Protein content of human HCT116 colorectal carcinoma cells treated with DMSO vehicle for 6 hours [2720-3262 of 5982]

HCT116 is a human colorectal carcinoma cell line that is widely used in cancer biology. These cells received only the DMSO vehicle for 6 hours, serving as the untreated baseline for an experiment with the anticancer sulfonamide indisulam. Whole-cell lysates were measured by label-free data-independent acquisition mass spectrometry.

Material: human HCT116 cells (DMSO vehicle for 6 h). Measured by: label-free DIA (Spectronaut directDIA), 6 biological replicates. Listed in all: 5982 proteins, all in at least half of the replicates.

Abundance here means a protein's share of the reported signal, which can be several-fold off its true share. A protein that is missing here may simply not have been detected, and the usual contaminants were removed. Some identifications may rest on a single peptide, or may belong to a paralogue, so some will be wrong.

gene	name	abundance (ppm)
OGFOD1	Prolyl 3-hydroxylase OGFOD1	42
KDM1A	Lysine-specific histone demethylase 1A	42
PTPN23	Tyrosine-protein phosphatase non-receptor type 23	42
MGME1	Mitochondrial genome maintenance exonuclease 1	42
RHOF	Rho-related GTP-binding protein RhoF	41
UBR5	E3 ubiquitin-protein ligase UBR5	41
PPT1	Palmitoyl-protein thioesterase 1	41
CNPY3	Protein canopy homolog 3	41
CTSC	Dipeptidyl peptidase 1	41
NELFB	Negative elongation factor B	41
MVB12A	Multivesicular body subunit 12A	41
MT-CO3	Cytochrome c oxidase subunit 3	41
DHX33	ATP-dependent RNA helicase DHX33	41
CERT1	Ceramide transfer protein	41
DDX51	ATP-dependent RNA helicase DDX51	41
TBCC	Tubulin-specific chaperone C	41
ASH2L	Set1/Ash2 histone methyltransferase complex subunit ASH2	41
SWAP70	Switch-associated protein 70	41
ABT1	Activator of basal transcription 1	41
KRI1	Protein KRI1 homolog	41
PALS2	Protein PALS2	41
MLF2	Myeloid leukemia factor 2	41
DPF2	Zinc finger protein ubi-d4	41
DCTN4	Dynactin subunit 4	41
SPATS2L	SPATS2-like protein	41
TIMM21	Mitochondrial import inner membrane translocase subunit Tim21	41
NIP7	60S ribosome subunit biogenesis protein NIP7 homolog	41
SZRD1	SUZ RNA-binding domain-containing	41
ZC3H11A	Zinc finger CCCH domain-containing protein 11A	41
LSM2	U6 snRNA-associated Sm-like protein LSm2	41
CLNS1A	Methylosome subunit pICln	41
STX12	Syntaxin-12	41
HARS2	Histidine--tRNA ligase, mitochondrial	41
HIBCH	3-hydroxyisobutyryl-CoA hydrolase, mitochondrial	41
STK25	Serine/threonine-protein kinase 25	41
COIL	Coilin	41
UBE2D1	Ubiquitin-conjugating enzyme E2 D1	41
GPAT3	Glycerol-3-phosphate acyltransferase 3	41
BPNT1	3'(2'),5'-bisphosphate nucleotidase 1	41
CCDC25	Coiled-coil domain-containing protein 25	41
EREG	Proepiregulin	41
RNF141	RING finger protein 141	41
VPS13A	Intermembrane lipid transfer protein VPS13A	40
CAMK2G	Calcium/calmodulin-dependent protein kinase type II subunit gamma	40
MRPL4	Large ribosomal subunit protein uL4m	40
AP1G2	AP-1 complex subunit gamma-like 2	40
MTA3	Metastasis-associated protein MTA3	40
FERMT1	Fermitin family homolog 1	40
MECR	Enoyl-[acyl-carrier-protein] reductase, mitochondrial	40
ZNF428	Zinc finger protein 428	40
RBM5	RNA-binding protein 5	40
MYO1D	Unconventional myosin-Id	40
MAPK14	Mitogen-activated protein kinase 14	40
BRD4	Bromodomain-containing protein 4	40
DHRS4	Dehydrogenase/reductase SDR family member 4	40
SLC35B2	Adenosine 3'-phospho 5'-phosphosulfate transporter 1	40
GIPC1	PDZ domain-containing protein GIPC1	40
PUS1	Pseudouridylate synthase 1 homolog	40
EMC6	ER membrane protein complex subunit 6	40
TRAPPC5	Trafficking protein particle complex subunit 5	40
TRUB1	Pseudouridylate synthase TRUB1	40
PITHD1	PITH domain-containing protein 1	40
SFXN3	Sideroflexin-3	40
NUCB2	Nucleobindin-2	40
ZW10	Centromere/kinetochore protein zw10 homolog	40
THUMPD3	tRNA (guanine(6)-N(2))-methyltransferase THUMP3	40
MCAT	Malonyl-CoA-acyl carrier protein transacylase, mitochondrial	40
FAM98A	Protein FAM98A	40
MCU	Calcium uniporter protein, mitochondrial	40
KLF16	Krueppel-like factor 16	40
TIMM9	Mitochondrial import inner membrane translocase subunit Tim9	40
CCDC134	Coiled-coil domain-containing protein 134	40
STAU2	Double-stranded RNA-binding protein Staufen homolog 2	40
AGL	Glycogen debranching enzyme	40
IRF2BP2	Interferon regulatory factor 2-binding protein 2	40
RBM7	RNA-binding protein 7	40
YIPF4	Protein YIPF4	40
RAB9A	Ras-related protein Rab-9A	39
KIAA1191	Putative monooxygenase p33MONOX	39
TMUB1	Transmembrane and ubiquitin-like domain-containing protein 1	39
KGD4	Alpha-ketoglutarate dehydrogenase component 4	39
ERMP1	Endoplasmic reticulum metallopeptidase 1	39
ACSL4	Long-chain-fatty-acid--CoA ligase 4	39
GPAT2	Glycerol-3-phosphate acyltransferase 2, mitochondrial	39
LEO1	RNA polymerase-associated protein LEO1	39
STARD3NL	STARD3 N-terminal-like protein	39
MRPS26	Small ribosomal subunit protein mS26	39
ACTR10	Actin-related protein 10	39
PDCD2	Programmed cell death protein 2	39
DNAJB4	DnaJ homolog subfamily B member 4	39
PLXNB2	Plexin-B2	39
SCO2	Protein SCO2 homolog, mitochondrial	39
UAP1	UDP-N-acetylhexosamine pyrophosphorylase	39
TRMT5	tRNA (guanine(37)-N(1))-methyltransferase	39
CTSA	Lysosomal protective protein	39
SUPV3L1	ATP-dependent RNA helicase SUPV3L1, mitochondrial	39
DDB2	DNA damage-binding protein 2	39
PSME3IP1	PSME3-interacting protein	39
YBEY	Endoribonuclease YbeY	39
EPPK1	Epiplakin	39
PPL	Periplakin	39
INTS9	Integrator complex subunit 9	39
APIP	Methylthioribulose-1-phosphate dehydratase	39
TPP1	Tripeptidyl-peptidase 1	39
DNAJC2	DnaJ homolog subfamily C member 2	39
STAMBP	STAM-binding protein	39
ATP6AP1	V-type proton ATPase subunit S1	39
TP53RK	EKC/KEOPS complex subunit TP53RK	39
SYF2	Pre-mRNA-splicing factor SYF2	39
COG4	Conserved oligomeric Golgi complex subunit 4	39
GYG1	Glycogenin-1	39
POLR2J	DNA-directed RNA polymerase II subunit RPB11-a	39
EHMT2	Histone-lysine N-methyltransferase EHMT2	39
POLRMT	DNA-directed RNA polymerase, mitochondrial	39
DTD1	D-aminoacyl-tRNA deacylase 1	38
GATAD2A	Transcriptional repressor p66-alpha	38
NUP88	Nuclear pore complex protein Nup88	38
TRIM33	E3 ubiquitin-protein ligase TRIM33	38
MMUT	Methylmalonyl-CoA mutase, mitochondrial	38
TNKS1BP1	182 kDa tankyrase-1-binding protein	38
NDRG3	Protein NDRG3	38
TBC1D4	TBC1 domain family member 4	38
ILK	Scaffold protein ILK	38
UBE2B	Ubiquitin-conjugating enzyme E2 B	38
UTP20	Small subunit processome component 20 homolog	38
MRPL16	Large ribosomal subunit protein uL16m	38
PSMD10	26S proteasome non-ATPase regulatory subunit 10	38
BNIP1	Vesicle transport protein SEC20	38
CCDC51	Mitochondrial potassium channel	38
OCLN	Occludin	38
SLFN11	Schlafen family member 11	38
TEX10	Testis-expressed protein 10	38
SEC24A	Protein transport protein Sec24A	38
RAB13	Ras-related protein Rab-13	38
NUDT3	Diphosphoinositol polyphosphate phosphohydrolase 1	38
CSNK1D	Casein kinase I isoform delta	38
MALT1	Mucosa-associated lymphoid tissue lymphoma translocation protein 1	38
NCAPG	Condensin complex subunit 3	38
BCL10	B-cell lymphoma/leukemia 10	38
CLDND1	Claudin domain-containing protein 1	38
RALBP1	RalA-binding protein 1	38
DCTD	Deoxycytidylate deaminase	38
PPAN	Suppressor of SWI4 1 homolog	38
SLC30A1	Proton-coupled zinc antiporter SLC30A1	38
CLP1	Polyribonucleotide 5'-hydroxyl-kinase Clp1	38
CHEK1	Serine/threonine-protein kinase Chk1	38
KDM3B	Lysine-specific demethylase 3B	38
COMMD4	COMM domain-containing protein 4	38
NFXL1	NF-X1-type zinc finger protein NFXL1	38
SNF8	Vacuolar-sorting protein SNF8	38
ST14	Suppressor of tumorigenicity 14 protein	38
TPX2	Targeting protein for Xklp2	38
NELFA	Negative elongation factor A	38
AKAP8L	A-kinase anchor protein 8-like	37
PPP1R9B	Neurabin-2	37
STEEP1	STING ER exit protein	37
RHPN2	Rhophilin-2	37
PRMT3	Protein arginine N-methyltransferase 3	37
TSEN34	tRNA-splicing endonuclease subunit Sen34	37
DDX10	Probable ATP-dependent RNA helicase DDX10	37
RABL6	Rab-like protein 6	37
MAPRE2	Microtubule-associated protein RP/EB family member 2	37
WDR33	pre-mRNA 3' end processing protein WDR33	37
UPF2	Regulator of nonsense transcripts 2	37
TCAF1	TRPM8 channel-associated factor 1	37
AIF1L	Allograft inflammatory factor 1-like	37
EIF2D	Eukaryotic translation initiation factor 2D	37
NFYB	Nuclear transcription factor Y subunit beta	37
ACBD6	Acyl-CoA-binding domain-containing protein 6	37
GAN	Gigaxonin	37
UBXN4	UBX domain-containing protein 4	37
POLR3B	DNA-directed RNA polymerase III subunit RPC2	37
NFU1	NFU1 iron-sulfur cluster scaffold homolog, mitochondrial	37
AP2S1	AP-2 complex subunit sigma	37
MTX2	Metaxin-2	37
NGDN	Neuroguidin	37
TRMT61A	tRNA (adenine(58)-N(1))-methyltransferase catalytic subunit TRMT61A	37
DLGAP5	Disks large-associated protein 5	37
ADAM15	Disintegrin and metalloproteinase domain-containing protein 15	37
LYRM7	Complex III assembly factor LYRM7	37
RNF114	E3 ubiquitin-protein ligase RNF114	37
C1D	Nuclear nucleic acid-binding protein C1D	37
PRKAG1	5'-AMP-activated protein kinase subunit gamma-1	37
ARL2	ADP-ribosylation factor-like protein 2	37
SPRYD3	SPRY domain-containing protein 3	37
EED	Polycomb protein EED	37
LAMTOR5	Ragulator complex protein LAMTOR5	37
VPS45	Vacuolar protein sorting-associated protein 45	37
CRLF3	Cytokine receptor-like factor 3	37
DIS3L2	DIS3-like exonuclease 2	37
TMEM205	Transmembrane protein 205	37
ARHGEF2	Rho guanine nucleotide exchange factor 2	37
CTCF	Transcriptional repressor CTCF	36
RPS6KB1	Ribosomal protein S6 kinase beta-1	36
EPB41L3	Band 4.1-like protein 3	36
RPUSD2	Pseudouridylate synthase RPUSD2	36
PDF	Peptide deformylase, mitochondrial	36
UBE4A	Ubiquitin conjugation factor E4 A	36
GTPBP1	GTP-binding protein 1	36
EXOSC1	Exosome complex component CSL4	36
VAMP7	Vesicle-associated membrane protein 7	36
SACM1L	Phosphatidylinositol-3-phosphatase SAC1	36
LUC7L	Putative RNA-binding protein Luc7-like 1	36
XPOT	Exportin-T	36
COA6	Cytochrome c oxidase assembly factor 6 homolog	36
LIMS1	LIM and senescent cell antigen-like-containing domain protein 1	36
ASF1B	Histone chaperone ASF1B	36
RAB25	Ras-related protein Rab-25	36
TRMT2A	tRNA (uracil-5-)-methyltransferase homolog A	36
LYPLAL1	Lysophospholipase-like protein 1	36
UNG	Uracil-DNA glycosylase	36
P4HA2	Prolyl 4-hydroxylase subunit alpha-2	36
NEMF	Ribosome quality control complex subunit NEMF	36
MARK2	Serine/threonine-protein kinase MARK2	36
ZNG1A	Zinc-regulated GTPase metalloprotein activator 1A	36
ARHGEF16	Rho guanine nucleotide exchange factor 16	36
ARFIP2	Arfaptin-2	36
DPCD	Protein DPCD	36
STRN3	Striatin-3	36
MRPS12	Small ribosomal subunit protein uS12m	36
ATXN2	Ataxin-2	36
GLE1	mRNA export factor GLE1	36
INTS1	Integrator complex subunit 1	36
CC2D1A	Coiled-coil and C2 domain-containing protein 1A	36
FDFT1	Squalene synthase	36
ALG8	Dolichyl pyrophosphate Glc1Man9GlcNAc2 alpha-1,3-glucosyltransferase	36
LZTFL1	Leucine zipper transcription factor-like protein 1	36
LIG3	DNA ligase 3	36
CROCC	Rootletin	36
UQCR10	Cytochrome b-c1 complex subunit 9	36
TMEM97	Sigma intracellular receptor 2	36
BBLN	Bublin coiled-coil protein	36
TACC1	Transforming acidic coiled-coil-containing protein 1	36
SNX27	Sorting nexin-27	36
GOPC	Golgi-associated PDZ and coiled-coil motif-containing protein	36
GALNT7	N-acetylgalactosaminyltransferase 7	36
ATP5MJ	ATP synthase F(0) complex subunit j, mitochondrial	36
MRPL57	Large ribosomal subunit protein mL63	36
FOSL1	Fos-related antigen 1	35
POLR2D	DNA-directed RNA polymerase II subunit RPB4	35
MIF4GD	MIF4G domain-containing protein	35
COMMD2	COMM domain-containing protein 2	35
MAPK3	Mitogen-activated protein kinase 3	35
MPI	Mannose-6-phosphate isomerase	35
SSNA1	Microtubule nucleation factor SSNA1	35
HDDC2	5'-deoxynucleotidase HDDC2	35
PPIC	Peptidyl-prolyl cis-trans isomerase C	35
CD109	CD109 antigen	35
DDX50	ATP-dependent RNA helicase DDX50	35
NCK1	SH2/SH3 adapter protein NCK1	35
NUDT1	Oxidized purine nucleoside triphosphate hydrolase	35
STAG2	Cohesin subunit SA-2	35
TRIM26	Tripartite motif-containing protein 26	35
SFT2D2	Vesicle transport protein SFT2B	35
HSPA13	Heat shock 70 kDa protein 13	35
CHCHD2	Coiled-coil-helix-coiled-coil-helix domain-containing protein 2	35
DUSP3	Dual specificity protein phosphatase 3	35
FUT8	Alpha-(1,6)-fucosyltransferase	35
DSCC1	Sister chromatid cohesion protein DCC1	35
PRRC2A	Protein PRRC2A	35
ZNHIT3	Zinc finger HIT domain-containing protein 3	35
MPRIP	Myosin phosphatase Rho-interacting protein	35
ADPRS	ADP-ribosylhydrolase ARH3	35
NUBP1	Cytosolic Fe-S cluster assembly factor NUBP1	35
GOLM2	Protein GOLM2	35
NT5DC2	5'-nucleotidase domain-containing protein 2	35
HNRNPLL	Heterogeneous nuclear ribonucleoprotein L-like	35
NARS2	Asparaginyl-tRNA synthetase	35
IREB2	Iron-responsive element-binding protein 2	35
MPHOSPH8	M-phase phosphoprotein 8	35
HERC2	E3 ubiquitin-protein ligase HERC2	35
MTHFS	5-formyltetrahydrofolate cyclo-ligase	35
POLDIP3	Polymerase delta-interacting protein 3	35
PNO1	RNA-binding protein PNO1	34
MTX3	Metaxin-3	34
PTRH1	Peptidyl-tRNA hydrolase	34
PCM1	Pericentriolar material 1 protein	34
RNF181	E3 ubiquitin-protein ligase RNF181	34
SEPHS1	Selenide, water dikinase 1	34
ANKLE2	Ankyrin repeat and LEM domain-containing protein 2	34
ENAH	Protein enabled homolog	34
CUL4A	Cullin-4A	34
GSTT2/GSTT2B	Glutathione S-transferase theta-2	34
MRPL22	Large ribosomal subunit protein uL22m	34
ACADS	Short-chain specific acyl-CoA dehydrogenase, mitochondrial	34
EXOSC2	Exosome complex component RRP4	34
NHERF2	Na(+)/H(+) exchange regulatory cofactor NHE-RF2	34
EIF4EBP1	Eukaryotic translation initiation factor 4E-binding protein 1	34
RNASET2	Ribonuclease T2	34
ATL2	Atlastin-2	34
POLA2	DNA polymerase alpha subunit B	34
POTEI	POTE ankyrin domain family member I	34
DNAJC11	DnaJ homolog subfamily C member 11	34
GOLGA3	Golgin subfamily A member 3	34
SNAPIN	SNARE-associated protein Snapin	34
TSPYL1	Testis-specific Y-encoded-like protein 1	34
COMMD3	COMM domain-containing protein 3	34
RLIG1	RNA ligase 1	34
ITPK1	Inositol-tetrakisphosphate 1-kinase	34
OSBPL9	Oxysterol-binding protein-related protein 9	34
NOP10	H/ACA ribonucleoprotein complex subunit 3	34
RTCA	RNA 3'-terminal phosphate cyclase	34
POM121C	Nuclear envelope pore membrane protein POM 121C	34
FCF1	rRNA-processing protein FCF1 homolog	34
GTPBP10	GTP-binding protein 10	34
LIMD1	LIM domain-containing protein 1	34
DDX11L8	Putative ATP-dependent DNA helicase DDX11-like protein 8	34
RABGGTB	Geranylgeranyl transferase type-2 subunit beta	34
MYO19	Unconventional myosin-XIX	34
ERI3	ERI1 exoribonuclease 3	34
CUTC	Copper homeostasis protein cutC homolog	34
RACGAP1	Rac GTPase-activating protein 1	34
RRM2B	Ribonucleoside-diphosphate reductase subunit M2 B	34
DNAJC6	Auxilin	34
PPP1R10	Serine/threonine-protein phosphatase 1 regulatory subunit 10	34
PPP4R1	Serine/threonine-protein phosphatase 4 regulatory subunit 1	34
UBA5	Ubiquitin-like modifier-activating enzyme 5	34
ARHGAP17	Rho GTPase-activating protein 17	34
HRAS	GTPase HRas	34
RAB3GAP1	Rab3 GTPase-activating protein catalytic subunit	34
MPP7	MAGUK p55 subfamily member 7	34
PREPL	Prolyl endopeptidase-like	34
MAP2K4	Dual specificity mitogen-activated protein kinase kinase 4	34
ECD	Protein ecdysoneless homolog	34
GLMN	Glomulin	34
SRBD1	S1 RNA-binding domain-containing protein 1	34
MRPS25	Small ribosomal subunit protein mS25	34
BTAF1	TATA-binding protein-associated factor 172	33
PTGFRN	Prostaglandin F2 receptor negative regulator	33
ID1	DNA-binding protein inhibitor ID-1	33
MAPT	Microtubule-associated protein tau	33
TFIP11	Tuftelin-interacting protein 11	33
STX10	Syntaxin-10	33
NDUFS8	NADH dehydrogenase [ubiquinone] iron-sulfur protein 8, mitochondrial	33
CNIH4	Protein cornichon homolog 4	33
CDK7	Cyclin-dependent kinase 7	33
YAP1	Transcriptional coactivator YAP1	33
MRPL10	Large ribosomal subunit protein uL10m	33
URI1	Unconventional prefoldin RPB5 interactor 1	33
ATP6AP2	Renin receptor	33
GNPNAT1	Glucosamine 6-phosphate N-acetyltransferase	33
MIA3	Transport and Golgi organization protein 1 homolog	33
NFKB1	Nuclear factor NF-kappa-B p105 subunit	33
ISCU	Iron-sulfur cluster assembly enzyme ISCU	33
TXN2	Thioredoxin, mitochondrial	33
PML	Protein PML	33
TOM1L1	TOM1-like protein 1	33
PALM2AKAP2	PALM2-AKAP2 fusion protein	33
DPH1	2-(3-amino-3-carboxypropyl)histidine synthase subunit 1	33
GPR107	Protein GPR107	33
RAI14	Ankycorbin	33
YIPF5	Protein YIPF5	33
SLC4A1AP	Kanadaptin	33
CBR3	Carbonyl reductase [NADPH] 3	33
MRPL32	Large ribosomal subunit protein bL32m	33
POLR3F	DNA-directed RNA polymerase III subunit RPC6	33
TMEM87A	Transmembrane protein 87A	33
CD46	Membrane cofactor protein	33
SCPEP1	Retinoid-inducible serine carboxypeptidase	33
LMAN2L	VIP36-like protein	33
ERGIC3	Endoplasmic reticulum-Golgi intermediate compartment protein 3	33
RECQL4	ATP-dependent DNA helicase Q4	33
REPS1	RalBP1-associated Eps domain-containing protein 1	33
PDCD2L	Programmed cell death protein 2-like	33
PPP1R9A	Neurabin-1	33
NRBP1	Nuclear receptor-binding protein	33
LEMD3	Inner nuclear membrane protein Man1	33
TRAPPC4	Trafficking protein particle complex subunit 4	33
QTRT1	Queuine tRNA-ribosyltransferase catalytic subunit 1	33
PAK4	Serine/threonine-protein kinase PAK 4	33
MIEF1	Mitochondrial ribosome and complex I assembly factor AltMIEF1	33
PRIM2	DNA primase large subunit	33
DHX29	ATP-dependent RNA helicase DHX29	33
CCDC9	Coiled-coil domain-containing protein 9	32
AHCTF1	Protein ELYS	32
MTOR	Serine/threonine-protein kinase mTOR	32
RBMXL1	RNA binding motif protein, X-linked-like-1	32
NUB1	NEDD8 ultimate buster 1	32
NME3	Nucleoside diphosphate kinase 3	32
INTS3	Integrator complex subunit 3	32
IGF2R	Cation-independent mannose-6-phosphate receptor	32
MARCKS	Myristoylated alanine-rich C-kinase substrate	32
ISCA2	Iron-sulfur cluster assembly 2 homolog, mitochondrial	32
CYB5R1	NADH-cytochrome b5 reductase 1	32
NUDCD3	NudC domain-containing protein 3	32
PEX5	Peroxisomal targeting signal 1 receptor	32
SEC24B	Protein transport protein Sec24B	32
WDFY1	WD repeat and FYVE domain-containing protein 1	32
KLC3	Kinesin light chain 3	32
MBD2	Methyl-CpG-binding domain protein 2	32
POFUT1	GDP-fucose protein O-fucosyltransferase 1	32
PHC2	Polyhomeotic-like protein 2	32
PLCH1	1-phosphatidylinositol 4,5-bisphosphate phosphodiesterase eta-1	32
ARMC6	Armadillo repeat-containing protein 6	32
PIK3R2	Phosphatidylinositol 3-kinase regulatory subunit beta	32
SRP19	Signal recognition particle 19 kDa protein	32
URB2	Unhealthy ribosome biogenesis protein 2 homolog	32
TERF2	Telomeric repeat-binding factor 2	32
SMARCB1	SWI/SNF-related matrix-associated actin-dependent regulator of chromatin subfamily B member 1	32
STRN	Striatin	32
CLIP2	CAP-Gly domain-containing linker protein 2	32
RFC1	Replication factor C subunit 1	32
ACAA1	3-ketoacyl-CoA thiolase, peroxisomal	32
RPP38	Ribonuclease P protein subunit p38	32
SLFN5	Schlafen family member 5	32
SERF2	Small EDRK-rich factor 2	32
ALG5	Dolichyl-phosphate beta-glucosyltransferase	32
WDR55	WD repeat-containing protein 55	32
SFSWAP	Splicing factor, suppressor of white-apricot homolog	32
NAF1	H/ACA ribonucleoprotein complex non-core subunit NAF1	32
VPS36	Vacuolar protein-sorting-associated protein 36	32
HMOX1	Heme oxygenase 1	32
SMARCA4	SWI/SNF-related matrix-associated actin-dependent regulator of chromatin subfamily A member 4	32
MINPP1	Multiple inositol polyphosphate phosphatase 1	32
AP1S3	AP-1 complex subunit sigma-3	32
WDR26	WD repeat-containing protein 26	32
STAT3	Signal transducer and activator of transcription 3	31
RRAS2	Ras-related protein R-Ras2	31
VPS41	Vacuolar protein sorting-associated protein 41 homolog	31
GTF3C2	General transcription factor 3C polypeptide 2	31
GTF3C3	General transcription factor 3C polypeptide 3	31
PQBP1	Polyglutamine-binding protein 1	31
ABCC1	Multidrug resistance-associated protein 1	31
CD81	CD81 antigen	31
EPN2	Epsin-2	31
TRIM68	E3 ubiquitin-protein ligase TRIM68	31
EFL1	Elongation factor-like GTPase 1	31
NOL9	Polynucleotide 5'-hydroxyl-kinase NOL9	31
PDPR	Pyruvate dehydrogenase phosphatase regulatory subunit, mitochondrial	31
TELO2	Telomere length regulation protein TEL2 homolog	31
THOC1	THO complex subunit 1	31
DPYSL3	Dihydropyrimidinase-related protein 3	31
CARMIL1	F-actin-uncapping protein LRRC16A	31
PNKP	Bifunctional polynucleotide phosphatase/kinase	31
ERBIN	Erbin	31
COX15	Heme A synthase COX15	31
DNAJC10	DnaJ homolog subfamily C member 10	31
ZDHHC13	Palmitoyltransferase ZDHHC13	31
ARMC1	Armadillo repeat-containing protein 1	31
XPO4	Exportin-4	31
LCMT1	Leucine carboxyl methyltransferase 1	31
PLCG2	1-phosphatidylinositol 4,5-bisphosphate phosphodiesterase gamma-2	31
GOLGA1	Golgin subfamily A member 1	31
CMTM7	CKLF-like MARVEL transmembrane domain-containing protein 7	31
ASCC3	Activating signal cointegrator 1 complex subunit 3	31
AGO2	Protein argonaute-2	31
FHL3	Four and a half LIM domains protein 3	31
MRPS18C	Small ribosomal subunit protein bS18m	31
RAB22A	Ras-related protein Rab-22A	31
NTF3	Neurotrophin-3	31
SLC20A1	Sodium-dependent phosphate transporter 1	31
SPC24	Kinetochore protein Spc24	31
GSK3A	Glycogen synthase kinase-3 alpha	31
RAD23A	UV excision repair protein RAD23 homolog A	31
SYT1	Synaptotagmin-1	31
SKIC2	Superkiller complex protein 2	31
OTUD4	OTU domain-containing protein 4	31
THYN1	Thymocyte nuclear protein 1	31
CDC42BPA	Serine/threonine-protein kinase MRCK alpha	31
PHLDA1	Pleckstrin homology-like domain family A member 1	31
PRC1	Protein regulator of cytokinesis 1	30
RHOT2	Mitochondrial Rho GTPase 2	30
MAGED2	Melanoma-associated antigen D2	30
SENP3	Sentrin-specific protease 3	30
MEPCE	7SK snRNA methylphosphate capping enzyme	30
CFAP298	Cilia- and flagella-associated protein 298	30
CIAO2A	Cytosolic iron-sulfur assembly component 2A	30
TMEM223	Transmembrane protein 223	30
PUM2	Pumilio homolog 2	30
JUNB	Transcription factor JunB	30
PVR	Poliovirus receptor	30
CDK5	Cyclin-dependent kinase 5	30
TMBIM6	Bax inhibitor 1	30
NFYC	Nuclear transcription factor Y subunit gamma	30
SNRNP27	U4/U6.U5 small nuclear ribonucleoprotein 27 kDa protein	30
SCRN2	Secernin-2	30
CASK	Peripheral plasma membrane protein CASK	30
DNAJB12	DnaJ homolog subfamily B member 12	30
USP4	Ubiquitin carboxyl-terminal hydrolase 4	30
NAB2	NGFI-A-binding protein 2	30
FRG1	Protein FRG1	30
GABPA	GA-binding protein alpha chain	30
IBA57	Iron-sulfur cluster assembly factor IBA57, mitochondrial	30
SIAE	Sialate O-acetylesterase	30
DBT	Lipoamide acyltransferase component of branched-chain alpha-keto acid dehydrogenase complex, mitochondrial	30
HDHD2	Haloacid dehalogenase-like hydrolase domain-containing protein 2	30
CMTR1	Cap-specific mRNA (nucleoside-2'-O-)-methyltransferase 1	30
EARS2	Nondiscriminating glutamyl-tRNA synthetase EARS2, mitochondrial	30
NOM1	Nucleolar MIF4G domain-containing protein 1	30
TRIM16	Tripartite motif-containing protein 16	30
CDC42BPB	Serine/threonine-protein kinase MRCK beta	30
YJU2	Splicing factor YJU2	30
PTGR2	Prostaglandin reductase 2	30
DIDO1	Death-inducer obliterator 1	30
POLR2I	DNA-directed RNA polymerase II subunit RPB9	30
SOCS6	Suppressor of cytokine signaling 6	30
PDE6D	Retinal rod rhodopsin-sensitive cGMP 3',5'-cyclic phosphodiesterase subunit delta	30
CEBPB	CCAAT/enhancer-binding protein beta	30
GLIPR2	Golgi-associated plant pathogenesis-related protein 1	30
RINT1	RAD50-interacting protein 1	30
COG7	Conserved oligomeric Golgi complex subunit 7	30
ANAPC2	Anaphase-promoting complex subunit 2	30
WASH3P/WASH2P	Putative WAS protein family homolog 3	30
ADD1	Alpha-adducin	30
RWDD4	RWD domain-containing protein 4	30
RBM22	Pre-mRNA-splicing factor RBM22	30
C9orf78	Splicing factor C9orf78	30
KIFC1	Kinesin-like protein KIFC1	30
FIBP	Acidic fibroblast growth factor intracellular-binding protein	30
FDX1	Adrenodoxin, mitochondrial	30
RIPK1	Receptor-interacting serine/threonine-protein kinase 1	30
USP22	Ubiquitin carboxyl-terminal hydrolase 22	30
CRELD2	Protein disulfide isomerase CRELD2	30
TPMT	Thiopurine S-methyltransferase	30
FHIT	Bis(5'-adenosyl)-triphosphatase	30
CCDC137	Coiled-coil domain-containing protein 137	29
KIF22	Kinesin-like protein KIF22	29
ALG9	Alpha-1,2-mannosyltransferase ALG9	29
SHC1	SHC-transforming protein 1	29
UPF3B	Regulator of nonsense transcripts 3B	29
GSPT2	Eukaryotic peptide chain release factor GTP-binding subunit ERF3B	29
NFATC2IP	NFATC2-interacting protein	29
RMND5A	E3 ubiquitin-protein transferase RMND5A	29
GOLGA2	Golgin subfamily A member 2	29
NUDT15	Nucleotide triphosphate diphosphatase NUDT15	29
SMIM26	Small integral membrane protein 26	29
GSK3B	Glycogen synthase kinase-3 beta	29
ACYP1	Acylphosphatase-1	29
ITGAV	Integrin alpha-V	29
INIP	SOSS complex subunit C	29
TBC1D9B	TBC1 domain family member 9B	29
CASP3	Caspase-3	29
CA5BP1	Putative inactive carbonic anhydrase 5B-like protein	29
RFK	Riboflavin kinase	29
TNPO2	Transportin-2	29
CUEDC2	CUE domain-containing protein 2	29
MTA1	Metastasis-associated protein MTA1	29
LUZP1	Leucine zipper protein 1	29
ADGRE5	Adhesion G protein-coupled receptor E5	29
LAMC1	Laminin subunit gamma-1	29
SLC4A2	Anion exchange protein 2	29
UQCC3	Ubiquinol-cytochrome-c reductase complex assembly factor 3	29
SPECC1L	Cytospin-A	29